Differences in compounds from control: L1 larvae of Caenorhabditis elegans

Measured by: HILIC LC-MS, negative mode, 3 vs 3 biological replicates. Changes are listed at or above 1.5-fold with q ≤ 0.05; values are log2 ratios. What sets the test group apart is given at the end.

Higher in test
* Adenosine; +6.8, 3/3 agree
* dTMP; +4.6, 3/3 agree
* 6-Phosphogluconic acid; +4.3, 3/3 agree
* AICAR; +4.2, 3/3 agree
* Hexitol; +3.8, 3/3 agree
* S-Adenosylhomocysteine; +3.3, 3/3 agree
* Betaine; +1.6, 3/3 agree
* Glucosamine; +1.6, 3/3 agree
* 2-Oxoglutaric acid; +1.3, 3/3 agree
* Fructose 1,6-bisphosphate; +1.2, 3/3 agree
* Phenylpyruvic acid; +1.0, 3/3 agree
* Acetyl-CoA; +1.0, 3/3 agree
* Citric acid; +0.8, 3/3 agree
* Trehalose; +0.8, 3/3 agree
* 3-Phenyllactic acid; +0.8, 3/3 agree
* NAD+; +0.6, 3/3 agree

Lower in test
* gamma-Glutamylalanine; -2.7, 3/3 agree
* Aspartic acid; -1.6, 3/3 agree
* Riboflavin; -1.5, 3/3 agree
* CMP 2',3'-cyclic; -1.4, 3/3 agree
* Phosphoserine; -1.3, 3/3 agree
* N-Acetylaspartic acid; -1.2, 3/3 agree
* 3-Methylhistidine; -1.0, 3/3 agree
* Glucuronic acid; -1.0, 3/3 agree
* Galacturonic acid; -1.0, 3/3 agree
* Mevalonic acid; -0.8, 3/3 agree
* Allantoin; -0.8, 3/3 agree
* N-Acetyllysine; -0.8, 3/3 agree
* 2-Hydroxyglutaric acid; -0.7, 3/3 agree
* Citramalic acid; -0.7, 3/3 agree

The two groups: starvation (4 h) vs feeding (4 h), both empty vector RNAi. C. elegans L1 larvae carrying control (empty vector) RNAi were either given bacterial food or kept without food for 4 hours, then analysed as whole animals. Nutrients signal through the kinase complex mTORC1 to drive larval growth, and starvation shuts this signalling down. Polar metabolites were measured by HILIC–mass spectrometry in negative ion mode.

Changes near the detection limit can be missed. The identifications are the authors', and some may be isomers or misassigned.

Starved larvae show strong rises in adenosine, AICAR, dTMP and S-adenosylhomocysteine, compounds of nucleotide metabolism and methylation, along with 6-phosphogluconate from the pentose phosphate pathway. Citrate, 2-oxoglutarate and acetyl-CoA are modestly higher, while aspartate and gamma-glutamylalanine fall. The largest folds involve compounds present at low levels in fed larvae, so their exact magnitudes are less certain.